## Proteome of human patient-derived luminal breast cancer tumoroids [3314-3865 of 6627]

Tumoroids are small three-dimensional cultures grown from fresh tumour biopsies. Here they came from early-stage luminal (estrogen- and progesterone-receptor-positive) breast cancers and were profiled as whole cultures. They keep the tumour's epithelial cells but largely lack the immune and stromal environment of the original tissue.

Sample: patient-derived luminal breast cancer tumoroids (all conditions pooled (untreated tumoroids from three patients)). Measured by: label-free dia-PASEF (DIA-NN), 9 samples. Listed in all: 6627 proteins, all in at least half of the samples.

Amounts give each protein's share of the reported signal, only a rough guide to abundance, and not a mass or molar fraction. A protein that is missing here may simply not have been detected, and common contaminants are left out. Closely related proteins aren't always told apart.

RIOX1 [Q9H6W3]: 46 ppm; DDX56 [Q9NY93]: 46 ppm; TAX1BP1 [Q86VP1]: 46 ppm; LRP1 [Q07954]: 45 ppm; AKAP17A [Q02040]: 45 ppm; JUN [P05412]: 45 ppm; ENY2 [Q9NPA8]: 45 ppm; PTDSS1 [P48651]: 45 ppm; TRMT6 [Q9UJA5]: 45 ppm; STXBP1 [P61764]: 45 ppm; PPP1R13L [Q8WUF5]: 45 ppm; NUP188 [Q5SRE5]: 45 ppm.
WDFY1 [Q8IWB7]: 45 ppm; FKBP11 [Q9NYL4]: 45 ppm; RRAS2 [P62070]: 45 ppm; UBAC1 [Q9BSL1]: 45 ppm; TOMM5 [Q8N4H5]: 45 ppm; MRPL16 [Q9NX20]: 45 ppm; MLKL [Q8NB16]: 45 ppm; CSTF2 [P33240]: 45 ppm; MYO1A [Q9UBC5]: 45 ppm; STRIP1 [Q5VSL9]: 45 ppm; TOP2A [P11388]: 45 ppm; MAPK9 [P45984]: 45 ppm.
TOE1 [Q96GM8]: 45 ppm; ERGIC2 [Q96RQ1]: 45 ppm; SCAMP4 [Q969E2]: 45 ppm; HMGCS1 [Q01581]: 45 ppm; DNAJC16 [Q9Y2G8]: 45 ppm; ANAPC5 [Q9UJX4]: 45 ppm; USP15 [Q9Y4E8]: 45 ppm; ENDOG [Q14249]: 45 ppm; CAMK2G [Q13555]: 45 ppm; ECI2 [O75521]: 45 ppm; GUCY2C [P25092]: 45 ppm; TTI2 [Q6NXR4]: 45 ppm.
PXN [P49023]: 45 ppm; CA13 [Q8N1Q1]: 45 ppm; CXADR [P78310]: 45 ppm; DTNBP1 [Q96EV8]: 45 ppm; NUDT8 [Q8WV74]: 45 ppm; MRPS6 [P82932]: 45 ppm; ASCC2 [Q9H1I8]: 45 ppm; TBL3 [Q12788]: 45 ppm; STK26 [Q9P289]: 45 ppm; OTULINL [Q9NUU6]: 45 ppm; METTL3 [Q86U44]: 45 ppm; MPRIP [Q6WCQ1]: 45 ppm.
PRNP [P04156]: 45 ppm; HINT3 [Q9NQE9]: 44 ppm; SLC44A4 [Q53GD3]: 44 ppm; AGPAT2 [O15120]: 44 ppm; SLC25A22 [Q9H936]: 44 ppm; STAP2 [Q9UGK3]: 44 ppm; PKN1 [Q16512]: 44 ppm; UBQLN2 [Q9UHD9]: 44 ppm; WDR13 [Q9H1Z4]: 44 ppm; AGPAT5 [Q9NUQ2]: 44 ppm; NFIA [Q12857]: 44 ppm; GPHN [Q9NQX3]: 44 ppm.
FUNDC2 [Q9BWH2]: 44 ppm; ARL6IP4 [Q66PJ3]: 44 ppm; PIN1 [Q13526]: 44 ppm; RRP1B [Q14684]: 44 ppm; CNNM3 [Q8NE01]: 44 ppm; TYW5 [A2RUC4]: 44 ppm; TRADD [Q15628]: 44 ppm; ANO10 [Q9NW15]: 44 ppm; PPP6R2 [O75170]: 44 ppm; CLDN2 [P57739]: 44 ppm; MRPL17 [Q9NRX2]: 44 ppm; TMEM59 [Q9BXS4]: 44 ppm.
PNKD [Q8N490]: 44 ppm; EPB41L5 [Q9HCM4]: 44 ppm; AAR2 [Q9Y312]: 44 ppm; NOB1 [Q9ULX3]: 44 ppm; DUS3L [Q96G46]: 44 ppm; MRPL40 [Q9NQ50]: 44 ppm; SLC25A21 [Q9BQT8]: 44 ppm; ROR1 [Q01973]: 44 ppm; PPP6R3 [Q5H9R7]: 44 ppm; GOLPH3L [Q9H4A5]: 44 ppm; UBL4A [P11441]: 44 ppm; CHERP [Q8IWX8]: 44 ppm.
BRCC3 [P46736]: 44 ppm; TC2N [Q8N9U0]: 44 ppm; AAK1 [Q2M2I8]: 44 ppm; PIGK [Q92643]: 44 ppm; NFIX [Q14938]: 44 ppm; MYO15B [Q96JP2]: 44 ppm; GOPC [Q9HD26]: 44 ppm; RTN4IP1 [Q8WWV3]: 44 ppm; CDV3 [Q9UKY7]: 44 ppm; TMLHE [Q9NVH6]: 44 ppm; RAB28 [P51157]: 44 ppm; MSTO1 [Q9BUK6]: 44 ppm.
FKBP15 [Q5T1M5]: 44 ppm; OSBPL1A [Q9BXW6]: 44 ppm; CSNK2B [P67870]: 43 ppm; WDR75 [Q8IWA0]: 43 ppm; TTC1 [Q99614]: 43 ppm; LYAR [Q9NX58]: 43 ppm; EPN1 [Q9Y6I3]: 43 ppm; SLC38A1 [Q9H2H9]: 43 ppm; GALT [P07902]: 43 ppm; ELP1 [O95163]: 43 ppm; NSUN5 [Q96P11]: 43 ppm; WDR45B [Q5MNZ6]: 43 ppm.
MPI [P34949]: 43 ppm; PRPF3 [O43395]: 43 ppm; VAMP7 [P51809]: 43 ppm; TBC1D20 [Q96BZ9]: 43 ppm; JAGN1 [Q8N5M9]: 43 ppm; RSBN1 [Q5VWQ0]: 43 ppm; DOCK9 [Q9BZ29]: 43 ppm; POLR1A [O95602]: 43 ppm; HPDL [Q96IR7]: 43 ppm; CYLD [Q9NQC7]: 43 ppm; TMEM41A [Q96HV5]: 43 ppm; ITGA1 [P56199]: 43 ppm.
TUBGCP3 [Q96CW5]: 43 ppm; MRPL20 [Q9BYC9]: 43 ppm; CYP4F12 [Q9HCS2]: 43 ppm; CNIH1 [O95406]: 43 ppm; HSF1 [Q00613]: 43 ppm; GTF2E1 [P29083]: 43 ppm; PGAP1 [Q75T13]: 43 ppm; TBC1D5 [Q92609]: 43 ppm; USE1 [Q9NZ43]: 43 ppm; UTP18 [Q9Y5J1]: 43 ppm; DEGS2 [Q6QHC5]: 43 ppm; MICU2 [Q8IYU8]: 43 ppm.
CTDP1 [Q9Y5B0]: 43 ppm; FRMD8 [Q9BZ67]: 43 ppm; COMMD9 [Q9P000]: 43 ppm; VPS11 [Q9H270]: 43 ppm; JAK1 [P23458]: 43 ppm; STX6 [O43752]: 43 ppm; OVCA2 [Q8WZ82]: 43 ppm; TSPAN6 [O43657]: 43 ppm; HLA-H [P01893]: 43 ppm; CWF19L1 [Q69YN2]: 43 ppm; MAN2C1 [Q9NTJ4]: 43 ppm; TMEM181 [Q9P2C4]: 43 ppm.
DMAP1 [Q9NPF5]: 43 ppm; PGR [P06401]: 43 ppm; HS2ST1 [Q7LGA3]: 43 ppm; TOR2A [Q5JU69]: 43 ppm; GYS1 [P13807]: 43 ppm; SMAD4 [Q13485]: 43 ppm; NEMF [O60524]: 43 ppm; WDR59 [Q6PJI9]: 42 ppm; RNF149 [Q8NC42]: 42 ppm; MPHOSPH10 [O00566]: 42 ppm; RNF20 [Q5VTR2]: 42 ppm; LRCH4 [O75427]: 42 ppm.
CELF1 [Q92879]: 42 ppm; MRPL55 [Q7Z7F7]: 42 ppm; RREB1 [Q92766]: 42 ppm; RAB17 [Q9H0T7]: 42 ppm; COA1 [Q9GZY4]: 42 ppm; ATP2A3 [Q93084]: 42 ppm; UFSP2 [Q9NUQ7]: 42 ppm; CLPB [Q9H078]: 42 ppm; FNDC3A [Q9Y2H6]: 42 ppm; DNAJB2 [P25686]: 42 ppm; EED [O75530]: 42 ppm; CERT1 [Q9Y5P4]: 42 ppm.
NECTIN4 [Q96NY8]: 42 ppm; ITFG1 [Q8TB96]: 42 ppm; MRPL43 [Q8N983]: 42 ppm; ANKRD13A [Q8IZ07]: 42 ppm; TVP23C/TVP23B [Q96ET8]: 42 ppm; PRORP [O15091]: 42 ppm; ERN2 [Q76MJ5]: 42 ppm; PIP4P1 [Q86T03]: 42 ppm; GIGYF2 [Q6Y7W6]: 42 ppm; UEVLD [Q8IX04]: 42 ppm; CCS [O14618]: 42 ppm; COPS8 [Q99627]: 42 ppm.
HDAC2 [Q92769]: 42 ppm; CD320 [Q9NPF0]: 42 ppm; DDI2 [Q5TDH0]: 42 ppm; UBE2H [P62256]: 42 ppm; BTF3 [P20290]: 42 ppm; CNN3 [Q15417]: 42 ppm; RABAC1 [Q9UI14]: 42 ppm; THADA [Q6YHU6]: 42 ppm; NUBP2 [Q9Y5Y2]: 41 ppm; GXYLT1 [Q4G148]: 41 ppm; WASF2 [Q9Y6W5]: 41 ppm; SQSTM1 [Q13501]: 41 ppm.
SERINC1 [Q9NRX5]: 41 ppm; DCTD [P32321]: 41 ppm; CLCN3 [P51790]: 41 ppm; TXNDC17 [Q9BRA2]: 41 ppm; ARHGAP5 [Q13017]: 41 ppm; CLPTM1 [O96005]: 41 ppm; CTBS [Q01459]: 41 ppm; EXOC6B [Q9Y2D4]: 41 ppm; RAB8B [Q92930]: 41 ppm; NOP14 [P78316]: 41 ppm; NDUFAF7 [Q7L592]: 41 ppm; PTPN3 [P26045]: 41 ppm.
ZZEF1 [O43149]: 41 ppm; RAB4B [P61018]: 41 ppm; LRRFIP2 [Q9Y608]: 41 ppm; COMTD1 [Q86VU5]: 41 ppm; SLC25A40 [Q8TBP6]: 41 ppm; NUDT12 [Q9BQG2]: 41 ppm; ZDHHC3 [Q9NYG2]: 41 ppm; ERGIC3 [Q9Y282]: 41 ppm; HSPA13 [P48723]: 41 ppm; ABHD13 [Q7L211]: 41 ppm; PBDC1 [Q9BVG4]: 41 ppm; STK3 [Q13188]: 41 ppm.
RETREG2 [Q8NC44]: 41 ppm; GATB [O75879]: 41 ppm; ARHGAP26 [Q9UNA1]: 41 ppm; SULT2A1 [Q06520]: 41 ppm; SMC5 [Q8IY18]: 41 ppm; DTD1 [Q8TEA8]: 41 ppm; HSDL1 [Q3SXM5]: 41 ppm; CCDC134 [Q9H6E4]: 41 ppm; BNIP1 [Q12981]: 41 ppm; SCO2 [O43819]: 41 ppm; UBR1 [Q8IWV7]: 41 ppm; CLASP1 [Q7Z460]: 41 ppm.
LSG1 [Q9H089]: 41 ppm; TPBG [Q13641]: 41 ppm; CBX5 [P45973]: 41 ppm; PAAF1 [Q9BRP4]: 41 ppm; ARHGAP17 [Q68EM7]: 41 ppm; MFN2 [O95140]: 41 ppm; MRM1 [Q6IN84]: 41 ppm; VWA2 [Q5GFL6]: 41 ppm; STAT2 [P52630]: 41 ppm; CIAPIN1 [Q6FI81]: 41 ppm; CDCP1 [Q9H5V8]: 41 ppm; RRAGB [Q5VZM2]: 41 ppm.
PPP1R9B [Q96SB3]: 41 ppm; ZNF512 [Q96ME7]: 41 ppm; VCPIP1 [Q96JH7]: 41 ppm; FIBP [O43427]: 40 ppm; THUMPD3 [Q9BV44]: 40 ppm; SCRN2 [Q96FV2]: 40 ppm; TATDN1 [Q6P1N9]: 40 ppm; PICK1 [Q9NRD5]: 40 ppm; KIFC1 [Q9BW19]: 40 ppm; ITSN2 [Q9NZM3]: 40 ppm; PPP1R21 [Q6ZMI0]: 40 ppm; BPGM [P07738]: 40 ppm.
BCKDK [O14874]: 40 ppm; MGAT4B [Q9UQ53]: 40 ppm; BET1 [O15155]: 40 ppm; UBA5 [Q9GZZ9]: 40 ppm; DDX49 [Q9Y6V7]: 40 ppm; MSI2 [Q96DH6]: 40 ppm; MRPS10 [P82664]: 40 ppm; AK6 [Q9Y3D8]: 40 ppm; CDKAL1 [Q5VV42]: 40 ppm; TRIP4 [Q15650]: 40 ppm; PCYOX1L [Q8NBM8]: 40 ppm; ANO6 [Q4KMQ2]: 40 ppm.
TK2 [O00142]: 40 ppm; GDPD3 [Q7L5L3]: 40 ppm; UGT1A8 [Q9HAW9]: 40 ppm; LMAN2L [Q9H0V9]: 40 ppm; MAN1A1 [P33908]: 40 ppm; RRAGA [Q7L523]: 40 ppm; GET4 [Q7L5D6]: 40 ppm; CNNM4 [Q6P4Q7]: 40 ppm; OAS3 [Q9Y6K5]: 40 ppm; NUDT16 [Q96DE0]: 40 ppm; SERINC3 [Q13530]: 40 ppm; DSC2 [Q02487]: 40 ppm.
CASP2 [P42575]: 40 ppm; EXOSC8 [Q96B26]: 40 ppm; ST14 [Q9Y5Y6]: 40 ppm; FASTKD2 [Q9NYY8]: 40 ppm; NAA10 [P41227]: 40 ppm; FRK [P42685]: 40 ppm; BABAM1 [Q9NWV8]: 40 ppm; CTU1 [Q7Z7A3]: 40 ppm; DLGAP4 [Q9Y2H0]: 40 ppm; GPAA1 [O43292]: 40 ppm; PRKAB1 [Q9Y478]: 40 ppm; ZYX [Q15942]: 40 ppm.
PNPLA2 [Q96AD5]: 40 ppm; DYNLRB1 [Q9NP97]: 40 ppm; FAM20B [O75063]: 39 ppm; ZNG1A [Q9BRT8]: 39 ppm; METAP1 [P53582]: 39 ppm; MICAL1 [Q8TDZ2]: 39 ppm; TACC2 [O95359]: 39 ppm; DCAKD [Q8WVC6]: 39 ppm; XPR1 [Q9UBH6]: 39 ppm; HDDC3 [Q8N4P3]: 39 ppm; KRTCAP3 [Q53RY4]: 39 ppm; ARHGAP32 [A7KAX9]: 39 ppm.
TBL1XR1 [Q9BZK7]: 39 ppm; STX8 [Q9UNK0]: 39 ppm; KRAS [P01116]: 39 ppm; HIGD1C [A8MV81]: 39 ppm; ACP6 [Q9NPH0]: 39 ppm; PPIL4 [Q8WUA2]: 39 ppm; TRIM16 [O95361]: 39 ppm; ARMH3 [Q5T2E6]: 39 ppm; POLR3C [Q9BUI4]: 39 ppm; NDUFAF1 [Q9Y375]: 39 ppm; TRIM14 [Q14142]: 39 ppm; TOR1B [O14657]: 39 ppm.
GM2A [P17900]: 39 ppm; ELMO3 [Q96BJ8]: 39 ppm; MRPS21 [P82921]: 39 ppm; USP8 [P40818]: 39 ppm; EPN2 [O95208]: 39 ppm; RARRES1 [P49788]: 39 ppm; ZPR1 [O75312]: 39 ppm; SH2D4A [Q9H788]: 39 ppm; SLC5A6 [Q9Y289]: 39 ppm; SRPK2 [P78362]: 39 ppm; PTDSS2 [Q9BVG9]: 39 ppm; PLCD3 [Q8N3E9]: 39 ppm.
ARHGAP35 [Q9NRY4]: 39 ppm; DMAC2L [Q99766]: 39 ppm; GRHL2 [Q6ISB3]: 39 ppm; CCDC43 [Q96MW1]: 39 ppm; TGM2 [P21980]: 39 ppm; UBE2I [P63279]: 39 ppm; GTF2F2 [P13984]: 39 ppm; RPAP1 [Q9BWH6]: 39 ppm; PRXL2B [Q8TBF2]: 39 ppm; SCFD2 [Q8WU76]: 39 ppm; EXOSC5 [Q9NQT4]: 39 ppm; LRRC57 [Q8N9N7]: 39 ppm.
SMN1 [Q16637]: 39 ppm; TMPRSS2 [O15393]: 39 ppm; ADAM9 [Q13443]: 39 ppm; PANK2 [Q9BZ23]: 39 ppm; CDK4 [P11802]: 39 ppm; SLC4A2 [P04920]: 39 ppm; GTF2H4 [Q92759]: 39 ppm; PRMT7 [Q9NVM4]: 39 ppm; NF1 [P21359]: 39 ppm; BET1L [Q9NYM9]: 39 ppm; POLDIP3 [Q9BY77]: 39 ppm; CCDC9 [Q9Y3X0]: 39 ppm.
STMN1 [P16949]: 39 ppm; ASPSCR1 [Q9BZE9]: 38 ppm; RPP38 [P78345]: 38 ppm; PTPMT1 [Q8WUK0]: 38 ppm; POLR2E [P19388]: 38 ppm; PNPLA4 [P41247]: 38 ppm; SMAP [O00193]: 38 ppm; BAG5 [Q9UL15]: 38 ppm; UBXN1 [Q04323]: 38 ppm; PQBP1 [O60828]: 38 ppm; TSPAN13 [O95857]: 38 ppm; TEP1 [Q99973]: 38 ppm.
LAMTOR2 [Q9Y2Q5]: 38 ppm; TOM1L2 [Q6ZVM7]: 38 ppm; MRPL27 [Q9P0M9]: 38 ppm; BMI1 [P35226]: 38 ppm; HAX1 [O00165]: 38 ppm; TCIRG1 [Q13488]: 38 ppm; TTC39A [Q5SRH9]: 38 ppm; CHD1L [Q86WJ1]: 38 ppm; NHP2 [Q9NX24]: 38 ppm; RPS6KB1 [P23443]: 38 ppm; RRP15 [Q9Y3B9]: 38 ppm; SLC25A19 [Q9HC21]: 38 ppm.
BRD3 [Q15059]: 38 ppm; URI1 [O94763]: 38 ppm; PIGG [Q5H8A4]: 38 ppm; EXOC6 [Q8TAG9]: 38 ppm; FAM114A1 [Q8IWE2]: 38 ppm; CHEK2 [O96017]: 38 ppm; PPAN [Q9NQ55]: 38 ppm; PTGR2 [Q8N8N7]: 38 ppm; CLPTM1L [Q96KA5]: 38 ppm; GHITM [Q9H3K2]: 38 ppm; MRPS33 [Q9Y291]: 38 ppm; TEFM [Q96QE5]: 38 ppm.
LIMS1 [P48059]: 38 ppm; RUNX1 [Q01196]: 38 ppm; ATP7B [P35670]: 38 ppm; ADNP [Q9H2P0]: 38 ppm; SEC14L1 [Q92503]: 38 ppm; CELF2 [O95319]: 38 ppm; DIP2B [Q9P265]: 38 ppm; NFXL1 [Q6ZNB6]: 38 ppm; MTO1 [Q9Y2Z2]: 38 ppm; OSBPL8 [Q9BZF1]: 38 ppm; MRPS31 [Q92665]: 38 ppm; SDF4 [Q9BRK5]: 38 ppm.
COIL [P38432]: 38 ppm; NCAPG [Q9BPX3]: 38 ppm; GTF3C4 [Q9UKN8]: 38 ppm; INTS2 [Q9H0H0]: 38 ppm; SMAD3 [P84022]: 38 ppm; TMEM168 [Q9H0V1]: 38 ppm; MST1R [Q04912]: 38 ppm; SETD3 [Q86TU7]: 38 ppm; ALG6 [Q9Y672]: 38 ppm; GALNT6 [Q8NCL4]: 37 ppm; BCAR1 [P56945]: 37 ppm; MPP7 [Q5T2T1]: 37 ppm.
SLC33A1 [O00400]: 37 ppm; PCBD2 [Q9H0N5]: 37 ppm; MAPKAPK3 [Q16644]: 37 ppm; TGFBRAP1 [Q8WUH2]: 37 ppm; GABARAP [O95166]: 37 ppm; EFNB1 [P98172]: 37 ppm; C11orf68 [Q9H3H3]: 37 ppm; TTC19 [Q6DKK2]: 37 ppm; SFT2D3 [Q587I9]: 37 ppm; CRBN [Q96SW2]: 37 ppm; CDX1 [P47902]: 37 ppm; TMEM245 [Q9H330]: 37 ppm.
TOM1L1 [O75674]: 37 ppm; ORC3 [Q9UBD5]: 37 ppm; WDR46 [O15213]: 37 ppm; ACOT11 [Q8WXI4]: 37 ppm; SMAP2 [Q8WU79]: 37 ppm; TRMT1 [Q9NXH9]: 37 ppm; UBAC2 [Q8NBM4]: 37 ppm; PNKP [Q96T60]: 37 ppm; FAM91A1 [Q658Y4]: 37 ppm; CARD19 [Q96LW7]: 37 ppm; IPO11 [Q9UI26]: 37 ppm; ZFPL1 [O95159]: 37 ppm.
CIRBP [Q14011]: 37 ppm; FXR2 [P51116]: 37 ppm; MTMR1 [Q13613]: 37 ppm; ARFGEF3 [Q5TH69]: 37 ppm; WDR26 [Q9H7D7]: 37 ppm; OCLN [Q16625]: 37 ppm; GPC1 [P35052]: 37 ppm; PPT2 [Q9UMR5]: 37 ppm; CMTR1 [Q8N1G2]: 37 ppm; ELMO2 [Q96JJ3]: 37 ppm; PLEKHA5 [Q9HAU0]: 37 ppm; SLC4A7 [Q9Y6M7]: 37 ppm.
SLC31A1 [O15431]: 37 ppm; NELFE [P18615]: 37 ppm; ZC3HC1 [Q86WB0]: 37 ppm; VWA1 [Q6PCB0]: 37 ppm; OCRL [Q01968]: 37 ppm; PPM1H [Q9ULR3]: 37 ppm; INPP4B [O15327]: 37 ppm; DDX52 [Q9Y2R4]: 37 ppm; PAXIP1 [Q6ZW49]: 37 ppm; TRIM5 [Q9C035]: 37 ppm; POLR3A [O14802]: 37 ppm; TMX4 [Q9H1E5]: 37 ppm.
PRRC2A [P48634]: 37 ppm; MED16 [Q9Y2X0]: 37 ppm; ATP5PF [P18859]: 37 ppm; SLC25A17 [O43808]: 36 ppm; SLC12A4 [Q9UP95]: 36 ppm; HNF4G [Q14541]: 36 ppm; NDUFA5 [Q16718]: 36 ppm; SUGP2 [Q8IX01]: 36 ppm; ARID1B [Q8NFD5]: 36 ppm; HEATR5B [Q9P2D3]: 36 ppm; EDF1 [O60869]: 36 ppm; TRAPPC11 [Q7Z392]: 36 ppm.
PRKCD [Q05655]: 36 ppm; TMCC1 [O94876]: 36 ppm; PTBP2 [Q9UKA9]: 36 ppm; INTS8 [Q75QN2]: 36 ppm; AGO1 [Q9UL18]: 36 ppm; DDX50 [Q9BQ39]: 36 ppm; POLG [P54098]: 36 ppm; SLC9A1 [P19634]: 36 ppm; SCARB1 [Q8WTV0]: 36 ppm; USP19 [O94966]: 36 ppm; ARAP1 [Q96P48]: 36 ppm; RCE1 [Q9Y256]: 36 ppm.
TBPL1 [P62380]: 36 ppm; BCAP29 [Q9UHQ4]: 36 ppm; ATXN2 [Q99700]: 36 ppm; RRM2 [P31350]: 36 ppm; CDH3 [P22223]: 36 ppm; POLR2C [P19387]: 36 ppm; GGCX [P38435]: 36 ppm; URB1 [O60287]: 36 ppm; RIF1 [Q5UIP0]: 36 ppm; RANBP9 [Q96S59]: 36 ppm; MRPL10 [Q7Z7H8]: 36 ppm; GTF3C3 [Q9Y5Q9]: 36 ppm.
UBXN7 [O94888]: 36 ppm; GRB10 [Q13322]: 36 ppm; NFIC [P08651]: 36 ppm; RIC8A [Q9NPQ8]: 36 ppm; GAL3ST2 [Q9H3Q3]: 36 ppm; BRD2 [P25440]: 36 ppm; MMAA [Q8IVH4]: 36 ppm; SMG1 [Q96Q15]: 36 ppm; MAP2K1 [Q02750]: 36 ppm; MARCKS [P29966]: 36 ppm; SDAD1 [Q9NVU7]: 36 ppm; OXNAD1 [Q96HP4]: 36 ppm.
PLSCR3 [Q9NRY6]: 36 ppm; KCNE3 [Q9Y6H6]: 36 ppm; RBM22 [Q9NW64]: 36 ppm; STAG1 [Q8WVM7]: 36 ppm; FOCAD [Q5VW36]: 36 ppm; MRPS17 [Q9Y2R5]: 36 ppm; SRBD1 [Q8N5C6]: 36 ppm; RABGGTB [P53611]: 36 ppm; P4HA2 [O15460]: 36 ppm; AGFG1 [P52594]: 36 ppm; NUP62 [P37198]: 35 ppm; CCDC127 [Q96BQ5]: 35 ppm.
PACS2 [Q86VP3]: 35 ppm; CCDC25 [Q86WR0]: 35 ppm; BTD [P43251]: 35 ppm; ORC5 [O43913]: 35 ppm; SELENOS [Q9BQE4]: 35 ppm; ABHD6 [Q9BV23]: 35 ppm; RBCK1 [Q9BYM8]: 35 ppm; ATPAF2 [Q8N5M1]: 35 ppm; EIF4G3 [O43432]: 35 ppm; SF3B4 [Q15427]: 35 ppm; TUBGCP4 [Q9UGJ1]: 35 ppm; CDC40 [O60508]: 35 ppm.
ATG5 [Q9H1Y0]: 35 ppm; SNAP29 [O95721]: 35 ppm; NDE1 [Q9NXR1]: 35 ppm; LRRC20 [Q8TCA0]: 35 ppm; RPRD1A [Q96P16]: 35 ppm; DPY30 [Q9C005]: 35 ppm; PFDN5 [Q99471]: 35 ppm; TIAL1 [Q01085]: 35 ppm; TAF7 [Q15545]: 35 ppm; FAM8A1 [Q9UBU6]: 35 ppm; QRSL1 [Q9H0R6]: 35 ppm; NUDT16L1 [Q9BRJ7]: 35 ppm.
GIPC1 [O14908]: 35 ppm; SCYL1 [Q96KG9]: 35 ppm; FBXO38 [Q6PIJ6]: 35 ppm; UBAP2L [Q14157]: 35 ppm; ZFYVE19 [Q96K21]: 35 ppm; PDXP [Q96GD0]: 35 ppm; MACC1 [Q6ZN28]: 35 ppm; PFKFB4 [Q16877]: 35 ppm; YLPM1 [P49750]: 35 ppm; MAP2K7 [O14733]: 35 ppm; KAT8 [Q9H7Z6]: 35 ppm; REL [Q04864]: 35 ppm.